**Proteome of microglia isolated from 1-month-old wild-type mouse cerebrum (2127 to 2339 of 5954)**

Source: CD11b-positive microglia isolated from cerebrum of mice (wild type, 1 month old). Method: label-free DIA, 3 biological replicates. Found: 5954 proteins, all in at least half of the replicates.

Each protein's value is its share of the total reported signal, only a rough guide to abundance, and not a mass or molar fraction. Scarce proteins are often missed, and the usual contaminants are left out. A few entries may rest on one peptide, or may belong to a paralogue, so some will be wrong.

2127. Ccar2 (Cell cycle and apoptosis regulator protein 2) [57 ppm]
2128. Tbcd (Tubulin-specific chaperone D) [57 ppm]
2129. Apobr (Apolipoprotein B receptor) [57 ppm]
2130. Slc25a18 (Mitochondrial glutamate carrier 2) [57 ppm]
2131. Smchd1 (Structural maintenance of chromosomes flexible hinge domain-containing protein 1) [57 ppm]
2132. Ppm1a (Protein phosphatase 1A) [57 ppm]
2133. Hpcal1 (Hippocalcin-like protein 1) [57 ppm]
2134. Fxr1 (RNA-binding protein FXR1) [56 ppm]
2135. Serpinb6 (Serpin B6) [56 ppm]
2136. Ube2e1 (Ubiquitin-conjugating enzyme E2 E1) [56 ppm]
2137. Lman1 (Protein ERGIC-53) [56 ppm]
2138. Hccs (Holocytochrome c-type synthase) [56 ppm]
2139. Ccdc50 (Coiled-coil domain-containing protein 50) [56 ppm]
2140. Smap1 (Stromal membrane-associated protein 1) [56 ppm]
2141. Atp6v1d (V-type proton ATPase subunit D) [56 ppm]
2142. Pdlim4 (PDZ and LIM domain protein 4) [56 ppm]
2143. Ube3a (Ubiquitin-protein ligase E3A) [56 ppm]
2144. Vps37b (Vacuolar protein sorting-associated protein 37B) [56 ppm]
2145. Arhgap12 (Rho GTPase-activating protein 12) [56 ppm]
2146. Mob2 (MOB kinase activator 2) [56 ppm]
2147. Cbl (E3 ubiquitin-protein ligase CBL) [56 ppm]
2148. Inppl1 (Phosphatidylinositol 3,4,5-trisphosphate 5-phosphatase 2) [56 ppm]
2149. Anp32e (Acidic leucine-rich nuclear phosphoprotein 32 family member E) [56 ppm]
2150. Cops7b (COP9 signalosome complex subunit 7b) [56 ppm]
2151. Spi1 (Transcription factor PU.1) [56 ppm]
2152. Znf207 (BUB3-interacting and GLEBS motif-containing protein ZNF207) [56 ppm]
2153. Rabgap1 (Rab GTPase-activating protein 1) [56 ppm]
2154. Vps51 (Vacuolar protein sorting-associated protein 51 homolog) [56 ppm]
2155. Ciao2b (Cytosolic iron-sulfur assembly component 2B) [56 ppm]
2156. Ltf (Lactotransferrin) [56 ppm]
2157. Pacsin1 (Protein kinase C and casein kinase substrate in neurons protein 1) [55 ppm]
2158. Gyg1 (Glycogenin-1) [55 ppm]
2159. Ccar1 (Cell division cycle and apoptosis regulator protein 1) [55 ppm]
2160. Mybbp1a (Myb-binding protein 1A) [55 ppm]
2161. Cirbp (Cold-inducible RNA-binding protein) [55 ppm]
2162. Ctnnd1 (Catenin delta-1) [55 ppm]
2163. Copg2 (Coatomer subunit gamma-2) [55 ppm]
2164. Ube2h (Ubiquitin-conjugating enzyme E2 H) [55 ppm]
2165. Mcur1 (Mitochondrial calcium uniporter regulator 1) [55 ppm]
2166. Acyp1 (Acylphosphatase-1) [55 ppm]
2167. Pgrmc2 (Membrane-associated progesterone receptor component 2) [55 ppm]
2168. Glul (Glutamine synthetase) [55 ppm]
2169. Oga (Protein O-GlcNAcase) [55 ppm]
2170. Pdhx (Pyruvate dehydrogenase protein X component, mitochondrial) [55 ppm]
2171. Tubg1 (Tubulin gamma-1 chain) [55 ppm]
2172. Dpm3 (Dolichol-phosphate mannosyltransferase subunit 3) [55 ppm]
2173. Prpf38b (Pre-mRNA-splicing factor 38B) [55 ppm]
2174. Strip1 (Striatin-interacting protein 1) [55 ppm]
2175. Fech (Ferrochelatase, mitochondrial) [55 ppm]
2176. Luc7l3 (Luc7-like protein 3) [55 ppm]
2177. Prxl2b (Prostamide/prostaglandin F synthase) [55 ppm]
2178. Lipa (Lysosomal acid lipase/cholesteryl ester hydrolase) [55 ppm]
2179. Arfgap2 (ADP-ribosylation factor GTPase-activating protein 2) [55 ppm]
2180. Frmd4a (FERM domain-containing protein 4A) [55 ppm]
2181. Nck1 (SH2/SH3 adapter protein Nck1) [55 ppm]
2182. Lpl (Lipoprotein lipase) [55 ppm]
2183. Taok1 (Serine/threonine-protein kinase TAO1) [55 ppm]
2184. Sh3pxd2a (SH3 and PX domain-containing protein 2A) [55 ppm]
2185. Htatsf1 (17S U2 SnRNP complex component HTATSF1) [55 ppm]
2186. Usp4 (Ubiquitin carboxyl-terminal hydrolase 4) [54 ppm]
2187. Sncb (Beta-synuclein) [54 ppm]
2188. Hic2 (Hypermethylated in cancer 2 protein) [54 ppm]
2189. Commd6 (COMM domain-containing protein 6) [54 ppm]
2190. Pfdn5 (Prefoldin subunit 5) [54 ppm]
2191. Ctnnbl1 (Beta-catenin-like protein 1) [54 ppm]
2192. Rel (Proto-oncogene c-Rel) [54 ppm]
2193. Gbe1 (1,4-alpha-glucan-branching enzyme) [54 ppm]
2194. Ndufb1 (NADH dehydrogenase [ubiquinone] 1 beta subcomplex subunit 1) [54 ppm]
2195. Sdf2l1 (Stromal cell-derived factor 2-like protein 1) [54 ppm]
2196. Fbll1 (RNA 2'-O-methyltransferase FBLL1) [54 ppm]
2197. Ppp2cb (Serine/threonine-protein phosphatase 2A catalytic subunit beta isoform) [54 ppm]
2198. Trnt1 (CCA tRNA nucleotidyltransferase 1, mitochondrial) [54 ppm]
2199. Mon2 (Protein MON2 homolog) [54 ppm]
2200. Gstm5 (Glutathione S-transferase Mu 5) [54 ppm]
2201. Pithd1 (PITH domain-containing protein 1) [54 ppm]
2202. Gmppa (Mannose-1-phosphate guanylyltransferase regulatory subunit alpha) [54 ppm]
2203. Tyrobp (TYRO protein tyrosine kinase-binding protein) [54 ppm]
2204. Irf3 (Interferon regulatory factor 3) [54 ppm]
2205. Tlr13 (Toll-like receptor 13) [53 ppm]
2206. Dpy19l1 (Protein C-mannosyl-transferase DPY19L1) [53 ppm]
2207. Arhgap22 (Rho GTPase-activating protein 22) [53 ppm]
2208. Ptgds (Prostaglandin-H2 D-isomerase) [53 ppm]
2209. Rras (Ras-related protein R-Ras) [53 ppm]
2210. Thy1 (Thy-1 membrane glycoprotein) [53 ppm]
2211. Myd88 (Myeloid differentiation primary response protein MyD88) [53 ppm]
2212. Sec11c (Signal peptidase complex catalytic subunit SEC11C) [53 ppm]
2213. Fbxl14 (F-box/LRR-repeat protein 14) [53 ppm]
2214. U2surp (U2 snRNP-associated SURP motif-containing protein) [53 ppm]
2215. Lcp2 (Lymphocyte cytosolic protein 2) [53 ppm]
2216. Fbxo22 (F-box only protein 22) [53 ppm]
2217. Nme3 (Nucleoside diphosphate kinase 3) [53 ppm]
2218. Gpaa1 (GPI-anchor transamidase component GPAA1) [53 ppm]
2219. Fez2 (Fasciculation and elongation protein zeta-2) [53 ppm]
2220. Galns (N-acetylgalactosamine-6-sulfatase) [53 ppm]
2221. Vti1b (Vesicle transport through interaction with t-SNAREs homolog 1B) [53 ppm]
2222. Ado (2-aminoethanethiol dioxygenase) [53 ppm]
2223. Rab3ip (Rab-3A-interacting protein) [53 ppm]
2224. Plcg1 (1-phosphatidylinositol 4,5-bisphosphate phosphodiesterase gamma-1) [53 ppm]
2225. Naa50 (N-alpha-acetyltransferase 50) [53 ppm]
2226. Acot7 (Cytosolic acyl coenzyme A thioester hydrolase) [52 ppm]
2227. Snrpc (U1 small nuclear ribonucleoprotein C) [52 ppm]
2228. H6pd (GDH/6PGL endoplasmic bifunctional protein) [52 ppm]
2229. Clic4 (Chloride intracellular channel protein 4) [52 ppm]
2230. Slc15a4 (Solute carrier family 15 member 4) [52 ppm]
2231. Rbx1 (E3 ubiquitin-protein ligase RBX1) [52 ppm]
2232. Trappc2 (Trafficking protein particle complex subunit 2) [52 ppm]
2233. Cbr4 (3-oxoacyl-[acyl-carrier-protein] reductase) [52 ppm]
2234. Tmem100 (Transmembrane protein 100) [52 ppm]
2235. Aak1 (AP2-associated protein kinase 1) [52 ppm]
2236. Arpc1a (Actin-related protein 2/3 complex subunit 1A) [52 ppm]
2237. Rock1 (Rho-associated protein kinase 1) [52 ppm]
2238. Scfd1 (Sec1 family domain-containing protein 1) [52 ppm]
2239. Vamp7 (Vesicle-associated membrane protein 7) [52 ppm]
2240. Sdf4 (45 kDa calcium-binding protein) [52 ppm]
2241. Vav2 (Guanine nucleotide exchange factor VAV2) [52 ppm]
2242. Ccdc6 (Coiled-coil domain-containing protein 6) [52 ppm]
2243. Uchl5 (Ubiquitin carboxyl-terminal hydrolase isozyme L5) [52 ppm]
2244. Akr1e2 (1,5-anhydro-D-fructose reductase) [51 ppm]
2245. Dync1i2 (Cytoplasmic dynein 1 intermediate chain 2) [51 ppm]
2246. Gng5 (Guanine nucleotide-binding protein G(I)/G(S)/G(O) subunit gamma-5) [51 ppm]
2247. Manba (Beta-mannosidase) [51 ppm]
2248. Trappc12 (Trafficking protein particle complex subunit 12) [51 ppm]
2249. Adpgk (ADP-dependent glucokinase) [51 ppm]
2250. Synrg (Synergin gamma) [51 ppm]
2251. Mgll (Monoglyceride lipase) [51 ppm]
2252. Lztfl1 (Leucine zipper transcription factor-like protein 1) [51 ppm]
2253. Sun2 (SUN domain-containing protein 2) [51 ppm]
2254. Elp3 (Elongator complex protein 3) [51 ppm]
2255. Cep135 (Centrosomal protein of 135 kDa) [51 ppm]
2256. Ensa (Alpha-endosulfine) [51 ppm]
2257. Plod3 (Multifunctional procollagen lysine hydroxylase and glycosyltransferase LH3) [51 ppm]
2258. Aagab (Alpha- and gamma-adaptin-binding protein p34) [51 ppm]
2259. Thumpd1 (THUMP domain-containing protein 1) [51 ppm]
2260. Rab5b (Ras-related protein Rab-5B) [50 ppm]
2261. Fhl3 (Four and a half LIM domains protein 3) [50 ppm]
2262. Calb1 (Calbindin) [50 ppm]
2263. Mef2c (Myocyte-specific enhancer factor 2C) [50 ppm]
2264. Gsta4 (Glutathione S-transferase A4) [50 ppm]
2265. Pam (Peptidyl-glycine alpha-amidating monooxygenase) [50 ppm]
2266. Letmd1 (LETM1 domain-containing protein 1) [50 ppm]
2267. Nsun2 (RNA cytosine C(5)-methyltransferase NSUN2) [50 ppm]
2268. Pnpo (Pyridoxine-5'-phosphate oxidase) [50 ppm]
2269. Plec (Plectin) [50 ppm]
2270. Gcc2 (GRIP and coiled-coil domain-containing protein 2) [50 ppm]
2271. Dis3l2 (DIS3-like exonuclease 2) [50 ppm]
2272. Fasn (Fatty acid synthase) [50 ppm]
2273. Ndufb2 (NADH dehydrogenase [ubiquinone] 1 beta subcomplex subunit 2, mitochondrial) [50 ppm]
2274. Hpcal4 (Hippocalcin-like protein 4) [50 ppm]
2275. Dnajb1 (DnaJ homolog subfamily B member 1) [49 ppm]
2276. Glmp (Glycosylated lysosomal membrane protein) [49 ppm]
2277. Pmm1 (Phosphomannomutase 1) [49 ppm]
2278. Git1 (ARF GTPase-activating protein GIT1) [49 ppm]
2279. Gfer (FAD-linked sulfhydryl oxidase ALR) [49 ppm]
2280. Syap1 (Synapse-associated protein 1) [49 ppm]
2281. Osbpl9 (Oxysterol-binding protein-related protein 9) [49 ppm]
2282. Actbl2 (Beta-actin-like protein 2) [49 ppm]
2283. Afg3l2 (Mitochondrial inner membrane m-AAA protease component AFG3L2) [49 ppm]
2284. Slc25a10 (Mitochondrial dicarboxylate carrier) [49 ppm]
2285. Cd82 (CD82 antigen) [49 ppm]
2286. Elovl1 (Very long chain fatty acid elongase 1) [49 ppm]
2287. Acat2 (Acetyl-CoA acetyltransferase, cytosolic) [49 ppm]
2288. Myo1f (Unconventional myosin-If) [49 ppm]
2289. Elp1 (Elongator complex protein 1) [49 ppm]
2290. Tbcc (Tubulin-specific chaperone C) [49 ppm]
2291. Psme3 (Proteasome activator complex subunit 3) [49 ppm]
2292. Prorsd1 (Prolyl-tRNA synthetase associated domain-containing protein 1) [49 ppm]
2293. Rbm12 (RNA-binding protein 12) [49 ppm]
2294. Gna12 (Guanine nucleotide-binding protein subunit alpha-12) [49 ppm]
2295. Rbm3 (RNA-binding protein 3) [49 ppm]
2296. Nop56 (Nucleolar protein 56) [49 ppm]
2297. Dpy30 (Protein dpy-30 homolog) [49 ppm]
2298. Wdr44 (WD repeat-containing protein 44) [49 ppm]
2299. Tifa (TRAF-interacting protein with FHA domain-containing protein A) [49 ppm]
2300. Apool (MICOS complex subunit Mic27) [49 ppm]
2301. Emc7 (Endoplasmic reticulum membrane protein complex subunit 7) [49 ppm]
2302. Alg2 (Alpha-1,3/1,6-mannosyltransferase ALG2) [49 ppm]
2303. Pdia5 (Protein disulfide-isomerase A5) [49 ppm]
2304. Exoc5 (Exocyst complex component 5) [49 ppm]
2305. Skic8 (Superkiller complex protein 8) [49 ppm]
2306. Bcas1 (Breast carcinoma-amplified sequence 1 homolog) [48 ppm]
2307. Xpo7 (Exportin-7) [48 ppm]
2308. Pmpca (Mitochondrial-processing peptidase subunit alpha) [48 ppm]
2309. Dctn5 (Dynactin subunit 5) [48 ppm]
2310. Drg2 (Developmentally-regulated GTP-binding protein 2) [48 ppm]
2311. Atad3a (ATPase family AAA domain-containing protein 3A) [48 ppm]
2312. Gigyf2 (GRB10-interacting GYF protein 2) [48 ppm]
2313. Top2b (DNA topoisomerase 2-beta) [48 ppm]
2314. Bak1 (Bcl-2 homologous antagonist/killer) [48 ppm]
2315. Tmod3 (Tropomodulin-3) [48 ppm]
2316. Marcksl1 (MARCKS-related protein) [48 ppm]
2317. H3c2 (Histone H3.2) [48 ppm]
2318. Stk3 (Serine/threonine-protein kinase 3) [48 ppm]
2319. Cul2 (Cullin-2) [48 ppm]
2320. Tbck (TBC domain-containing protein kinase-like protein) [48 ppm]
2321. Sft2d1 (Vesicle transport protein SFT2A) [48 ppm]
2322. Prdm16 (Histone-lysine N-methyltransferase PRDM16) [48 ppm]
2323. Cpt2 (Carnitine O-palmitoyltransferase 2, mitochondrial) [48 ppm]
2324. Mfsd10 (Major facilitator superfamily domain-containing protein 10) [48 ppm]
2325. Ythdf3 (YTH domain-containing family protein 3) [48 ppm]
2326. Zc3hav1 (Zinc finger CCCH-type antiviral protein 1) [48 ppm]
2327. Strn4 (Striatin-4) [48 ppm]
2328. Uba3 (NEDD8-activating enzyme E1 catalytic subunit) [48 ppm]
2329. Myo18a (Unconventional myosin-XVIIIa) [48 ppm]
2330. Mien1 (Migration and invasion enhancer 1) [48 ppm]
2331. Impa2 (Inositol monophosphatase 2) [48 ppm]
2332. Ppil1 (Peptidyl-prolyl cis-trans isomerase-like 1) [48 ppm]
2333. Pitrm1 (Presequence protease, mitochondrial) [48 ppm]
2334. Plekho1 (Pleckstrin homology domain-containing family O member 1) [48 ppm]
2335. Sdhd (Succinate dehydrogenase [ubiquinone] cytochrome b small subunit, mitochondrial) [48 ppm]
2336. Mvb12b (Multivesicular body subunit 12B) [48 ppm]
2337. Gls (Glutaminase kidney isoform, mitochondrial) [48 ppm]
2338. Ncald (Neurocalcin-delta) [48 ppm]
2339. P2rx4 (P2X purinoceptor 4) [48 ppm]